Xenopus tropicalis Enoyl coenzyme A hydratase 1, peroxisomal (ech1)

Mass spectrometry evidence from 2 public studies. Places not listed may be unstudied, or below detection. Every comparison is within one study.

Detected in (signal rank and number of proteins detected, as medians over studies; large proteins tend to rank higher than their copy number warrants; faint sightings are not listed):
  embryo — no. 690 of 1900 (1 study)
  toe tip — no. 1500 of 2300 (1 study)
  toe tip with claw — no. 1500 of 2100 (1 study)